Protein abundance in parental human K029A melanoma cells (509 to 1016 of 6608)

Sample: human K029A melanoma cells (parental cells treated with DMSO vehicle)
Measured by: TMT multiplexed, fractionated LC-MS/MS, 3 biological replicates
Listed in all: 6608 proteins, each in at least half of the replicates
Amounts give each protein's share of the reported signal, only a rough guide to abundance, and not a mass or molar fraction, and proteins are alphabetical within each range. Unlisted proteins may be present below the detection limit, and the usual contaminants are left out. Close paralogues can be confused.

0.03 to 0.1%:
gene	protein id	name
A0A0U1RRH7	A0A0U1RRH7	Histone H2A
AAK1	Q2M2I8	AP2-associated protein kinase 1
AARS1	P49588	Alanine--tRNA ligase, cytoplasmic
ABCC1	P33527	Multidrug resistance-associated protein 1
ABCC2	Q92887	ATP-binding cassette sub-family C member 2
ABCC5	O15440	ATP-binding cassette sub-family C member 5
ABCD1	P33897	ATP-binding cassette sub-family D member 1
ABCF1	Q8NE71	ATP-binding cassette sub-family F member 1
ACACA	Q13085	Acetyl-CoA carboxylase 1
ACAD9	Q9H845	Complex I assembly factor ACAD9, mitochondrial
ACAT1	P24752	Acetyl-CoA acetyltransferase, mitochondrial
ACIN1	Q9UKV3	Apoptotic chromatin condensation inducer in the nucleus
ACO1	P21399	Cytoplasmic aconitate hydratase
ACSL1	P33121	Long-chain-fatty-acid--CoA ligase 1
ACSL3	O95573	Fatty acid CoA ligase Acsl3
ACTN1	P12814	Alpha-actinin-1
ACTR1A	P61163	Alpha-centractin
ADH5	P11766	Alcohol dehydrogenase class-3
ADNP	Q9H2P0	Activity-dependent neuroprotector homeobox protein
AGFG1	P52594	Arf-GAP domain and FG repeat-containing protein 1
AGPS	O00116	Alkyldihydroxyacetonephosphate synthase, peroxisomal
AHCTF1	Q8WYP5	Protein ELYS
AHNAK	Q09666	Neuroblast differentiation-associated protein AHNAK
AK2	P54819	Adenylate kinase 2, mitochondrial
AKAP1	Q92667	A-kinase anchor protein 1, mitochondrial
ALDH18A1	P54886	Delta-1-pyrroline-5-carboxylate synthase
ALDH9A1	P49189	4-trimethylaminobutyraldehyde dehydrogenase
ANKLE2	Q86XL3	Ankyrin repeat and LEM domain-containing protein 2
ANKRD28	O15084	Serine/threonine-protein phosphatase 6 regulatory ankyrin repeat subunit A
ANLN	Q9NQW6	Anillin
API5	Q9BZZ5	Apoptosis inhibitor 5
APTX	Q7Z2E3	Aprataxin
AQR	O60306	RNA helicase aquarius
ARF1	P84077	ADP-ribosylation factor 1
ARF4	P18085	ADP-ribosylation factor 4
ARFGAP3	Q9NP61	ADP-ribosylation factor GTPase-activating protein 3
ARHGDIA	J3QQX2	Rho GDP-dissociation inhibitor 1
ARMCX3	Q9UH62	Armadillo repeat-containing X-linked protein 3
ASPH	Q12797	Aspartyl/asparaginyl beta-hydroxylase
ASRGL1	Q7L266	Isoaspartyl peptidase/L-asparaginase
ASXL2	Q76L83	Putative Polycomb group protein ASXL2
ATP6V0A1	Q93050	V-type proton ATPase 116 kDa subunit a 1
ATP6V1E1	P36543	V-type proton ATPase subunit E 1
ATRX	P46100	Transcriptional regulator ATRX
ATXN2L	Q8WWM7	Ataxin-2-like protein
BAG6	P46379	Large proline-rich protein BAG6
BLMH	Q13867	Bleomycin hydrolase
BOD1L1	Q8NFC6	Biorientation of chromosomes in cell division protein 1-like 1
BPTF	Q12830	Nucleosome-remodeling factor subunit BPTF
BTAF1	A0A0A0MTH9	TATA-binding protein-associated factor 172
BZW1	Q7L1Q6	eIF5-mimic protein 2
BZW2	Q9Y6E2	eIF5-mimic protein 1
CAB39	Q9Y376	Calcium-binding protein 39
CALU	O43852	Calumenin
CAPZB	B1AK88	Capping protein (Actin filament) muscle Z-line, beta, isoform CRA_d
CAST	P20810	Calpastatin
CBX8	Q9HC52	Chromobox protein homolog 8
CC2D1B	Q5T0F9	Coiled-coil and C2 domain-containing protein 1B
CCDC86	Q9H6F5	Coiled-coil domain-containing protein 86
CCNT1	O60563	Cyclin-T1
CCT2	P78371	T-complex protein 1 subunit beta
CCT3	P49368	T-complex protein 1 subunit gamma
CCT6A	P40227	T-complex protein 1 subunit zeta
CDC16	Q13042	Cell division cycle protein 16 homolog
CDC27	P30260	Cell division cycle protein 27 homolog
CDK12	Q9NYV4	Cyclin-dependent kinase 12
CDV3	Q9UKY7	Protein CDV3 homolog
CEP170	Q5SW79	Centrosomal protein of 170 kDa
CERT1	Q9Y5P4	Ceramide transfer protein
CHAMP1	Q96JM3	Chromosome alignment-maintaining phosphoprotein 1
CHCHD3	C9JRZ6	MICOS complex subunit
CHD1	O14646	Chromodomain-helicase-DNA-binding protein 1
CHERP	J3QK89	Calcium homeostasis endoplasmic reticulum protein
CHID1	Q9BWS9	Chitinase domain-containing protein 1
CHORDC1	Q9UHD1	Cysteine and histidine-rich domain-containing protein 1
CISD1	Q9NZ45	CDGSH iron-sulfur domain-containing protein 1
CKAP4	Q07065	Cytoskeleton-associated protein 4
CLASP1	Q7Z460	CLIP-associating protein 1
CLIC1	O00299	Chloride intracellular channel protein 1
CMAS	Q8NFW8	N-acylneuraminate cytidylyltransferase
CNDP2	Q96KP4	Cytosolic non-specific dipeptidase
CNOT1	A5YKK6	CCR4-NOT transcription complex subunit 1
CNP	P09543	2',3'-cyclic-nucleotide 3'-phosphodiesterase
COG1	Q8WTW3	Conserved oligomeric Golgi complex subunit 1
COG3	Q96JB2	Conserved oligomeric Golgi complex subunit 3
COG4	J3KNI1	Conserved oligomeric Golgi complex subunit 4
COPS4	Q9BT78	COP9 signalosome complex subunit 4
COPS5	Q92905	COP9 signalosome complex subunit 5
COX4I1	P13073	Cytochrome c oxidase subunit 4 isoform 1, mitochondrial
CPD	O75976	Carboxypeptidase D
CPNE1	B0QZ18	Copine-1
CPSF1	Q10570	Cleavage and polyadenylation specificity factor subunit 1
CPSF2	Q9P2I0	Cleavage and polyadenylation specificity factor subunit 2
CPSF6	Q16630	Cleavage and polyadenylation specificity factor subunit 6
CROCC	Q5TZA2	Rootletin
CSK	P41240	Tyrosine-protein kinase CSK
CTNNBL1	A0A087WUB9	Beta-catenin-like protein 1
CUL2	Q13617	Cullin-2
CYCS	P99999	Cytochrome c
CYFIP2	Q96F07	Cytoplasmic FMR1-interacting protein 2
CYGB	K7EMC7	Cytoglobin
DAB2	P98082	Disabled homolog 2
DCTN1	Q14203	Dynactin subunit 1
DDX18	Q9NVP1	ATP-dependent RNA helicase DDX18
DDX42	Q86XP3	ATP-dependent RNA helicase DDX42
DDX6	P26196	Probable ATP-dependent RNA helicase DDX6
DHX30	Q7L2E3	ATP-dependent RNA helicase DHX30
DIP2B	Q9P265	Disco-interacting protein 2 homolog B
DLST	P36957	Dihydrolipoyllysine-residue succinyltransferase component of 2-oxoglutarate dehydrogenase complex, mitochondrial
DNAJA1	P31689	DnaJ homolog subfamily A member 1
DNAJB11	Q9UBS4	DnaJ homolog subfamily B member 11
DNAJC11	Q9NVH1	DnaJ homolog subfamily C member 11
DNM1L	O00429	Dynamin-1-like protein
DNM2	P50570	Dynamin-2
DNMT1	P26358	DNA (cytosine-5)-methyltransferase 1
DNTTIP2	Q5QJE6	Deoxynucleotidyltransferase terminal-interacting protein 2
DOCK9	A0A0A0MSY4	Dedicator of cytokinesis protein 9
DPYSL3	Q14195	Dihydropyrimidinase-related protein 3
DSP	P15924	Desmoplakin
DSTYK	Q6XUX3	Dual serine/threonine and tyrosine protein kinase
ECPAS	J3KN16	Proteasome adapter and scaffold protein ECM29
EEF1B2	P24534	Elongation factor 1-beta
EEFSEC	P57772	Selenocysteine-specific elongation factor
EFL1	Q7Z2Z2	Elongation factor-like GTPase 1
EHBP1	Q8NDI1	EH domain-binding protein 1
EHD1	A0A024R571	EH domain-containing protein 1
EIF2AK2	P19525	Interferon-induced, double-stranded RNA-activated protein kinase
EIF2S1	P05198	Eukaryotic translation initiation factor 2 subunit 1
EIF2S2	P20042	Eukaryotic translation initiation factor 2 subunit 2
EIF3D	O15371	Eukaryotic translation initiation factor 3 subunit D
EIF4A1	P60842	Eukaryotic initiation factor 4A-I
EIF4G3	A0A0U1RQK7	Eukaryotic translation initiation factor 4 gamma 3
EIF5	P55010	Eukaryotic translation initiation factor 5
ELAVL1	Q15717	ELAV-like protein 1
ENO2	P09104	Gamma-enolase
EPS15L1	Q9UBC2	Epidermal growth factor receptor substrate 15-like 1
ERAP1	Q9NZ08	Endoplasmic reticulum aminopeptidase 1
ERAP2	Q6P179	Endoplasmic reticulum aminopeptidase 2
ERP44	Q9BS26	Endoplasmic reticulum resident protein 44
ETF1	P62495	Eukaryotic peptide chain release factor subunit 1
EXOC1	Q9NV70	Exocyst complex component 1
FAM91A1	Q658Y4	Protein FAM91A1
FANCD2	Q9BXW9	Fanconi anemia group D2 protein
FBL	P22087	rRNA 2'-O-methyltransferase fibrillarin
FEN1	P39748	Flap endonuclease 1
FH	P07954	Fumarate hydratase, mitochondrial
FKBP15	A0A0A0MT60	Peptidylprolyl isomerase
FMNL2	Q96PY5	Formin-like protein 2
FTSJ3	Q8IY81	pre-rRNA 2'-O-ribose RNA methyltransferase FTSJ3
FUBP1	Q96AE4	Far upstream element-binding protein 1
FXR1	P51114	RNA-binding protein FXR1
G3BP1	Q13283	Ras GTPase-activating protein-binding protein 1
G6PD	P11413	Glucose-6-phosphate 1-dehydrogenase
GART	P22102	Trifunctional purine biosynthetic protein adenosine-3
GATAD2A	Q86YP4	Transcriptional repressor p66-alpha
GDI1	P31150	Rab GDP dissociation inhibitor alpha
GFM1	Q96RP9	Elongation factor G, mitochondrial
GLOD4	Q9HC38	Glyoxalase domain-containing protein 4
GLUD2	P49448	Glutamate dehydrogenase 2, mitochondrial
GMPS	P49915	GMP synthase [glutamine-hydrolyzing]
GNAI2	P04899	Guanine nucleotide-binding protein G(i) subunit alpha-2
GNL3	Q9BVP2	Guanine nucleotide-binding protein-like 3
GOLGA2	Q08379	Golgin subfamily A member 2
GOLGA3	Q08378	Golgin subfamily A member 3
GPD2	P43304	Glycerol-3-phosphate dehydrogenase, mitochondrial
GPX1	P07203	Glutathione peroxidase 1
GSN	P06396	Gelsolin
GSPT1	P15170	Eukaryotic peptide chain release factor GTP-binding subunit ERF3A
GSS	P48637	Glutathione synthetase
GTPBP4	Q9BZE4	GTP-binding protein 4
H3BN98	H3BN98	40S ribosomal protein S15a
HCFC1	A6NEM2	Host cell factor 1
HDAC2	Q92769	Histone deacetylase 2
HK2	P52789	Hexokinase-2
HLA-A	P04439	HLA class I histocompatibility antigen, A alpha chain
HM13	Q8TCT9	Signal peptide peptidase
HMGB1	P09429	High mobility group protein B1
HMGCS1	Q01581	Hydroxymethylglutaryl-CoA synthase, cytoplasmic
HMOX1	P09601	Heme oxygenase 1
HMOX2	A0A087WT44	Heme oxygenase 2
HNRNPH1	G8JLB6	Heterogeneous nuclear ribonucleoprotein H
HNRNPUL1	Q9BUJ2	Heterogeneous nuclear ribonucleoprotein U-like protein 1
HNRNPUL2	Q1KMD3	Heterogeneous nuclear ribonucleoprotein U-like protein 2
HSD17B11	Q8NBQ5	Estradiol 17-beta-dehydrogenase 11
IARS2	Q9NSE4	Isoleucine--tRNA ligase, mitochondrial
IDH2	P48735	Isocitrate dehydrogenase [NADP], mitochondrial
IDH3A	P50213	Isocitrate dehydrogenase [NAD] subunit alpha, mitochondrial
ILF2	Q12905	Interleukin enhancer-binding factor 2
ILF3	Q12906	Interleukin enhancer-binding factor 3
ILK	A0A0A0MTH3	Integrin-linked protein kinase
IMPDH2	P12268	Inosine-5'-monophosphate dehydrogenase 2
INTS13	Q9NVM9	Integrator complex subunit 13
ITGB1	P05556	Integrin beta-1
ITPKB	P27987	Inositol-trisphosphate 3-kinase B
ITPR2	Q14571	Inositol 1,4,5-trisphosphate-gated calcium channel ITPR2
ITPRID2	P28290	Protein ITPRID2
IVNS1ABP	Q9Y6Y0	Influenza virus NS1A-binding protein
JPT2	Q9H910	Jupiter microtubule associated homolog 2
KARS1	Q15046	Lysine--tRNA ligase
KCNAB2	Q13303	Voltage-gated potassium channel subunit beta-2
KIF11	P52732	Kinesin-like protein KIF11
KIF16B	Q96L93	Kinesin-like protein KIF16B
KIF2C	Q99661	Kinesin-like protein KIF2C
KIF4A	O95239	Chromosome-associated kinesin KIF4A
KIFC1	Q9BW19	Kinesin-like protein KIFC1
KNOP1	Q1ED39	Lysine-rich nucleolar protein 1
KNTC1	P50748	Kinetochore-associated protein 1
LARS2	Q15031	Leucine--tRNA ligase, mitochondrial
LDHA	P00338	L-lactate dehydrogenase A chain
LIG1	P18858	DNA ligase 1
LIG3	P49916	DNA ligase 3
LPP	Q93052	Lipoma-preferred partner
LSG1	Q9H089	Large subunit GTPase 1 homolog
LSS	P48449	Lanosterol synthase
LUC7L2	Q9Y383	Putative RNA-binding protein Luc7-like 2
LUC7L3	J3KPP4	Cisplatin resistance-associated overexpressed protein, isoform CRA_b
M0R2C6	M0R2C6	serine--tRNA ligase
MAPK1	P28482	Mitogen-activated protein kinase 1
MAPRE1	Q15691	Microtubule-associated protein RP/EB family member 1
MARS1	P56192	Methionine--tRNA ligase, cytoplasmic
MAVS	Q7Z434	Mitochondrial antiviral-signaling protein
MCCC1	Q96RQ3	Methylcrotonoyl-CoA carboxylase subunit alpha, mitochondrial
MCCC2	Q9HCC0	Methylcrotonoyl-CoA carboxylase beta chain, mitochondrial
MCM3	P25205	DNA replication licensing factor MCM3
MDC1	Q14676	Mediator of DNA damage checkpoint protein 1
MDH1	P40925	Malate dehydrogenase, cytoplasmic
MDN1	Q9NU22	Midasin
MELTF	P08582	Melanotransferrin
MGA	Q8IWI9	MAX gene-associated protein
MGME1	Q9BQP7	Mitochondrial genome maintenance exonuclease 1
MLANA	Q16655	Melanoma antigen recognized by T-cells 1
MMS19	Q96T76	MMS19 nucleotide excision repair protein homolog
MSH2	P43246	DNA mismatch repair protein Msh2
MSH6	P52701	DNA mismatch repair protein Msh6
MTA2	O94776	Metastasis-associated protein MTA2
MTCH2	Q9Y6C9	Mitochondrial carrier homolog 2
MYH14	Q7Z406	Myosin-14
MYO1C	O00159	Unconventional myosin-Ic
NAA15	Q9BXJ9	N-alpha-acetyltransferase 15, NatA auxiliary subunit
NACA	E9PAV3	Nascent polypeptide-associated complex subunit alpha, muscle-specific form
NAPA	P54920	Alpha-soluble NSF attachment protein
NAPG	Q99747	Gamma-soluble NSF attachment protein
NASP	P49321	Nuclear autoantigenic sperm protein
NCAPG	Q9BPX3	Condensin complex subunit 3
NCBP1	Q09161	Nuclear cap-binding protein subunit 1
NELFE	P18615	Negative elongation factor E
NEMF	O60524	Ribosome quality control complex subunit NEMF
NF1	P21359	Neurofibromin
NIPBL	Q6KC79	Nipped-B-like protein
NKRF	O15226	NF-kappa-B-repressing factor
NMT1	P30419	Glycylpeptide N-tetradecanoyltransferase 1
NOL11	Q9H8H0	Nucleolar protein 11
NOL6	Q9H6R4	Nucleolar protein 6
NOLC1	Q14978	Nucleolar and coiled-body phosphoprotein 1
NOMO1	A0A087X117	Nodal modulator 1
NOP2	P46087	28S rRNA (cytosine(4447)-C(5))-methyltransferase
NOP56	O00567	Nucleolar protein 56
NUDT9	Q9BW91	ADP-ribose pyrophosphatase, mitochondrial
NUFIP2	Q7Z417	FMR1-interacting protein NUFIP2
NUP107	P57740	Nuclear pore complex protein Nup107
NUP153	P49790	Nuclear pore complex protein Nup153
NUP93	H3BVG0	Nuclear pore complex protein Nup93
OAT	P04181	Ornithine aminotransferase, mitochondrial
OPTN	Q96CV9	Optineurin
OSBP	P22059	Oxysterol-binding protein 1
P4HA1	P13674	Prolyl 4-hydroxylase subunit alpha-1
PABPC1	P11940	Polyadenylate-binding protein 1
PAICS	P22234	Bifunctional phosphoribosylaminoimidazole carboxylase/phosphoribosylaminoimidazole succinocarboxamide synthetase
PARVA	J3KNQ4	Alpha-parvin
PBK	Q96KB5	Lymphokine-activated killer T-cell-originated protein kinase
PCBP2	Q15366	Poly(rC)-binding protein 2
PCM1	Q15154	Pericentriolar material 1 protein
PCNA	P12004	Proliferating cell nuclear antigen
PCYOX1	Q9UHG3	Prenylcysteine oxidase 1
PDIA5	Q14554	Protein disulfide-isomerase A5
PDS5A	Q29RF7	Sister chromatid cohesion protein PDS5 homolog A
PDXDC1	H3BND4	Pyridoxal-dependent decarboxylase domain-containing protein 1
PFKP	Q01813	ATP-dependent 6-phosphofructokinase, platelet type
PHB1	P35232	Prohibitin 1
PITPNB	P48739	Phosphatidylinositol transfer protein beta isoform
PLCB4	Q15147	1-phosphatidylinositol 4,5-bisphosphate phosphodiesterase beta-4
PLCG1	P19174	1-phosphatidylinositol 4,5-bisphosphate phosphodiesterase gamma-1
PLEKHA5	Q9HAU0	Pleckstrin homology domain-containing family A member 5
PLIN3	O60664	Perilipin-3
PLXNA1	Q9UIW2	Plexin-A1
PNN	Q9H307	Pinin
PNPT1	Q8TCS8	Polyribonucleotide nucleotidyltransferase 1, mitochondrial
POLA1	A6NMQ1	DNA polymerase
POLG	P54098	DNA polymerase subunit gamma-1
POLR1A	O95602	DNA-directed RNA polymerase I subunit RPA1
PON2	A0A0J9YXF2	Paraoxonase 2, isoform CRA_a
POP1	Q99575	Ribonucleases P/MRP protein subunit POP1
PPIB	P23284	Peptidyl-prolyl cis-trans isomerase B
PPP1R10	Q96QC0	Serine/threonine-protein phosphatase 1 regulatory subunit 10
PRKD3	O94806	Serine/threonine-protein kinase D3
PRP4K	Q13523	Serine/threonine-protein kinase PRP4 homolog
PRPF4	O43172	U4/U6 small nuclear ribonucleoprotein Prp4
PRPF40A	O75400	Pre-mRNA-processing factor 40 homolog A
PRXL2A	Q9BRX8	Peroxiredoxin-like 2A
PSAP	C9JIZ6	Prosaposin
PSIP1	O75475	PC4 and SFRS1-interacting protein
PSMA6	G3V5Z7	Proteasome subunit alpha type
PSMB4	P28070	Proteasome subunit beta type-4
PSMC1	P62191	26S proteasome regulatory subunit 4
PSMC2	P35998	26S proteasome regulatory subunit 7
PSMC3	P17980	26S proteasome regulatory subunit 6A
PSMC6	A0A087X2I1	26S proteasome regulatory subunit 10B
PSMD6	Q15008	26S proteasome non-ATPase regulatory subunit 6
PSME4	Q14997	Proteasome activator complex subunit 4
PSPC1	Q8WXF1	Paraspeckle component 1
PTGR1	Q14914	Prostaglandin reductase 1
PTPN1	P18031	Tyrosine-protein phosphatase non-receptor type 1
PUM1	Q5T1Z8	Pumilio homolog 1 (Drosophila), isoform CRA_c
PUM3	Q15397	Pumilio homolog 3
PUS7	Q96PZ0	Pseudouridylate synthase 7 homolog
PYGB	P11216	Glycogen phosphorylase, brain form
PYGL	P06737	Glycogen phosphorylase, liver form
RAB11B	Q15907	Ras-related protein Rab-11B
RAB1A	P62820	Ras-related protein Rab-1A
RACGAP1	Q9H0H5	Rac GTPase-activating protein 1
RANGAP1	P46060	Ran GTPase-activating protein 1
RAP1B	P61224	Ras-related protein Rap-1b
RAP1GAP	P47736	Rap1 GTPase-activating protein 1
RARS1	P54136	Arginine--tRNA ligase, cytoplasmic
RB1	P06400	Retinoblastoma-associated protein
RBM19	Q9Y4C8	Probable RNA-binding protein 19
RBM25	P49756	RNA-binding protein 25
RBM6	P78332	RNA-binding protein 6
RECQL	P46063	ATP-dependent DNA helicase Q1
RFC2	P35250	Replication factor C subunit 2
RFC4	P35249	Replication factor C subunit 4
RFC5	P40937	Replication factor C subunit 5
RNF20	Q5VTR2	E3 ubiquitin-protein ligase BRE1A
RNF213	A0A0A0MTR7	E3 ubiquitin-protein ligase RNF213
RNF40	O75150	E3 ubiquitin-protein ligase BRE1B
RNPEP	Q9H4A4	Aminopeptidase B
RO60	P10155	RNA-binding protein RO60
ROCK2	O75116	Rho-associated protein kinase 2
RPL19	P84098	Large ribosomal subunit protein eL19
RPL28	H0YKD8	60S ribosomal protein L28
RPL29	A0A3B3ITT5	60S ribosomal protein L29
RPN2	P04844	Dolichyl-diphosphooligosaccharide--protein glycosyltransferase subunit 2
RPS11	P62280	Small ribosomal subunit protein uS17
RPS12	P25398	Small ribosomal subunit protein eS12
RPS16	P62249	Small ribosomal subunit protein uS9
RPS20	P60866	Small ribosomal subunit protein uS10
RPS4X	P62701	Small ribosomal subunit protein eS4, X isoform
RPS6KA5	O75582	Ribosomal protein S6 kinase alpha-5
RPSA	A0A0C4DG17	40S ribosomal protein SA
RRM1	P23921	Ribonucleoside-diphosphate reductase large subunit
RRP12	Q5JTH9	RRP12-like protein
RSF1	Q96T23	Remodeling and spacing factor 1
RSL1D1	O76021	Ribosomal L1 domain-containing protein 1
RUVBL1	Q9Y265	RuvB-like 1
RUVBL2	Q9Y230	RuvB-like 2
SACM1L	Q9NTJ5	Phosphatidylinositol-3-phosphatase SAC1
SAFB2	Q14151	Scaffold attachment factor B2
SAMM50	Q9Y512	Sorting and assembly machinery component 50 homolog
SBF1	O95248	Myotubularin-related protein 5
SCAF4	O95104	SR-related and CTD-associated factor 4
SCP2	P22307	Sterol carrier protein 2
SDCBP	G5EA09	Syndecan binding protein (Syntenin), isoform CRA_a
SEMA4C	Q9C0C4	Semaphorin-4C
SETX	Q7Z333	Probable helicase senataxin
SLC27A4	Q6P1M0	Long-chain fatty acid transport protein 4
SLC3A2	P08195	Amino acid transporter heavy chain SLC3A2
SLTM	Q9NWH9	SAFB-like transcription modulator
SMARCE1	Q969G3	SWI/SNF-related matrix-associated actin-dependent regulator of chromatin subfamily E member 1
SMG1	Q96Q15	Serine/threonine-protein kinase SMG1
SMU1	Q2TAY7	WD40 repeat-containing protein SMU1
SNCA	P37840	Alpha-synuclein
SNRPD2	P62316	Small nuclear ribonucleoprotein Sm D2
SNX6	A0A0A0MRI2	Sorting nexin
SOD2	P04179	Superoxide dismutase [Mn], mitochondrial
SPART	Q8N0X7	Spartin
SPECC1L	Q69YQ0	Cytospin-A
SQSTM1	Q13501	Sequestosome-1
SRFBP1	Q8NEF9	Serum response factor-binding protein 1
SRRT	Q9BXP5	Serrate RNA effector molecule homolog
SRSF1	J3KTL2	Serine/arginine-rich-splicing factor 1
STK10	O94804	Serine/threonine-protein kinase 10
SUCLG1	P53597	Succinate--CoA ligase [ADP/GDP-forming] subunit alpha, mitochondrial
SUGT1	Q9Y2Z0	Protein SGT1 homolog
SYAP1	Q96A49	Synapse-associated protein 1
SYMPK	Q92797	Symplekin
SYTL2	A0A0U1RR07	Synaptotagmin-like protein 2
TAF15	Q92804	TATA-binding protein-associated factor 2N
TBC1D4	O60343	TBC1 domain family member 4
TCP1	P17987	T-complex protein 1 subunit alpha
TDRD7	Q8NHU6	Tudor domain-containing protein 7
TES	Q9UGI8	Testin
TFRC	P02786	Transferrin receptor protein 1
THOP1	P52888	Thimet oligopeptidase
TMEM214	Q6NUQ4	Transmembrane protein 214
TMEM87A	Q8NBN3	Transmembrane protein 87A
TNRC6B	Q9UPQ9	Trinucleotide repeat-containing gene 6B protein
TPM3	P06753	Tropomyosin alpha-3 chain
TPT1	A0A0B4J2C3	Translationally-controlled tumor protein
TRIM28	Q13263	Transcription intermediary factor 1-beta
TRIO	O75962	Triple functional domain protein
TRIP12	Q14669	E3 ubiquitin-protein ligase TRIP12
TRRAP	Q9Y4A5	Transformation/transcription domain-associated protein
TSN	Q15631	Translin
TTC1	Q99614	Tetratricopeptide repeat protein 1
TTLL12	Q14166	Tubulin--tyrosine ligase-like protein 12
TUBB6	Q9BUF5	Tubulin beta-6 chain
TXN	P10599	Thioredoxin
TYK2	P29597	Non-receptor tyrosine-protein kinase TYK2
UACA	Q9BZF9	Uveal autoantigen with coiled-coil domains and ankyrin repeats
UAP1L1	Q3KQV9	UDP-N-acetylhexosamine pyrophosphorylase-like protein 1
UBAP2L	Q14157	Ubiquitin-associated protein 2-like
UBE2O	Q9C0C9	(E3-independent) E2 ubiquitin-conjugating enzyme
UFL1	O94874	E3 UFM1-protein ligase 1
URB1	O60287	Nucleolar pre-ribosomal-associated protein 1
USO1	O60763	General vesicular transport factor p115
USP14	P54578	Ubiquitin carboxyl-terminal hydrolase 14
USP24	Q9UPU5	Ubiquitin carboxyl-terminal hydrolase 24
USP5	P45974	Ubiquitin carboxyl-terminal hydrolase 5
UTP11	Q9Y3A2	Probable U3 small nucleolar RNA-associated protein 11
UTP14A	Q9BVJ6	U3 small nucleolar RNA-associated protein 14 homolog A
VAC14	Q08AM6	Protein VAC14 homolog
VAPA	Q9P0L0	Vesicle-associated membrane protein-associated protein A
VCL	P18206	Vinculin
VPS11	A0A087WXL6	Vacuolar protein sorting-associated protein 11 homolog
VPS35	Q96QK1	Vacuolar protein sorting-associated protein 35
VPS39	Q96JC1	Vam6/Vps39-like protein
VPS4B	O75351	Vacuolar protein sorting-associated protein 4B
VWA8	A3KMH1	von Willebrand factor A domain-containing protein 8
WDR91	A4D1P6	WD repeat-containing protein 91
XPOT	O43592	Exportin-T
ZC3H18	E7ERS3	Zinc finger CCCH domain-containing protein 18
ZMYND8	Q9ULU4	MYND-type zinc finger-containing chromatin reader ZMYND8
ZNF114	Q8NC26	Zinc finger protein 114

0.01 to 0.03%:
gene	accession	protein
ACSL4	O60488	Long-chain-fatty-acid--CoA ligase 4
ACTG1	P63261	Actin, cytoplasmic 2
AP1M1	Q9BXS5	AP-1 complex subunit mu-1
ARFGAP1	Q8N6T3	ADP-ribosylation factor GTPase-activating protein 1
ARFGEF1	Q9Y6D6	Brefeldin A-inhibited guanine nucleotide-exchange protein 1
ARID1B	Q8NFD5	AT-rich interactive domain-containing protein 1B
ATP11A	E9PEJ6	Phospholipid-transporting ATPase
ATP5F1B	P06576	ATP synthase F(1) complex subunit beta, mitochondrial
CCT4	P50991	T-complex protein 1 subunit delta
CDC5L	Q99459	Cell division cycle 5-like protein
COPB1	P53618	Coatomer subunit beta
CSNK2B	Q5SRQ6	Casein kinase II subunit beta
CTNND1	O60716	Catenin delta-1
DCAF13	A0A087WT20	DDB1- and CUL4-associated factor 13
DDX5	P17844	Probable ATP-dependent RNA helicase DDX5
DHX15	O43143	ATP-dependent RNA helicase DHX15
DIS3	Q9Y2L1	Exosome complex exonuclease RRP44
EIF2A	Q9BY44	Eukaryotic translation initiation factor 2A
EIF2S3	P41091	Eukaryotic translation initiation factor 2 subunit 3
ENAH	A0A0U1RRM6	Protein enabled homolog
ERLIN1	O75477	Erlin-1
ESYT1	Q9BSJ8	Extended synaptotagmin-1
FHL1	Q13642	Four and a half LIM domains protein 1
GBF1	Q92538	Golgi-specific brefeldin A-resistance guanine nucleotide exchange factor 1
GPNMB	A0A3B3ISS6	Transmembrane glycoprotein NMB
HNRNPA1	P09651	Heterogeneous nuclear ribonucleoprotein A1
HOOK3	Q86VS8	Protein Hook homolog 3
HSD17B12	Q53GQ0	Very-long-chain 3-oxoacyl-CoA reductase
IKBIP	Q70UQ0	Inhibitor of nuclear factor kappa-B kinase-interacting protein
IMPA1	P29218	Inositol monophosphatase 1
ITSN2	Q9NZM3	Intersectin-2
KNL1	Q8NG31	Outer kinetochore KNL1 complex subunit KNL1
KPNB1	Q14974	Importin subunit beta-1
LASP1	Q14847	LIM and SH3 domain protein 1
MCM2	P49736	DNA replication licensing factor MCM2
MPHOSPH10	O00566	U3 small nucleolar ribonucleoprotein protein MPP10
MRPS18A	Q9NVS2	Large ribosomal subunit protein mL66
MRTO4	Q9UKD2	mRNA turnover protein 4 homolog
NPC2	G3V3D1	NPC intracellular cholesterol transporter 2
NPLOC4	Q8TAT6	Nuclear protein localization protein 4 homolog
OSBPL1A	Q9BXW6	Oxysterol-binding protein-related protein 1
PIP4K2B	P78356	Phosphatidylinositol 5-phosphate 4-kinase type-2 beta
PMPCA	Q10713	Mitochondrial-processing peptidase subunit alpha
PPM1G	O15355	Protein phosphatase 1G
PPP1CA	P62136	Serine/threonine-protein phosphatase PP1-alpha catalytic subunit
PRMT1	Q99873	Protein arginine N-methyltransferase 1
PRPF19	Q9UMS4	Pre-mRNA-processing factor 19
PSMA5	P28066	Proteasome subunit alpha type-5
RAB2B	Q8WUD1	Ras-related protein Rab-2B
RAD50	Q92878	DNA repair protein RAD50
RBM12	Q9NTZ6	RNA-binding protein 12
RBM17	Q96I25	Splicing factor 45
RDX	P35241	Radixin
RPL22	P35268	Large ribosomal subunit protein eL22
RPL34	P49207	Large ribosomal subunit protein eL34
RPLP0	P05388	Large ribosomal subunit protein uL10
RPS15	K7ELC2	40S ribosomal protein S15
RPS6	P62753	Small ribosomal subunit protein eS6
RTF1	Q92541	RNA polymerase-associated protein RTF1 homolog
SF3A3	Q12874	Splicing factor 3A subunit 3
SIN3A	Q96ST3	Paired amphipathic helix protein Sin3a
SOWAHC	Q53LP3	Ankyrin repeat domain-containing protein SOWAHC
SP100	P23497	Nuclear autoantigen Sp-100
SRP9	P49458	Signal recognition particle 9 kDa protein
STOML2	Q9UJZ1	Stomatin-like protein 2, mitochondrial
TIGAR	Q9NQ88	Fructose-2,6-bisphosphatase TIGAR
TIMM50	Q3ZCQ8	Mitochondrial import inner membrane translocase subunit TIM50
TM9SF4	Q92544	Transmembrane 9 superfamily member 4
TMED4	Q7Z7H5	Transmembrane emp24 domain-containing protein 4
TOM1	O60784	Target of Myb1 membrane trafficking protein
TRMT1L	Q7Z2T5	tRNA (guanine(27)-N(2))-dimethyltransferase
VAPB	O95292	Vesicle-associated membrane protein-associated protein B/C
WARS1	P23381	Tryptophan--tRNA ligase, cytoplasmic
YWHAG	P61981	14-3-3 protein gamma
ZRANB2	O95218	Zinc finger Ran-binding domain-containing protein 2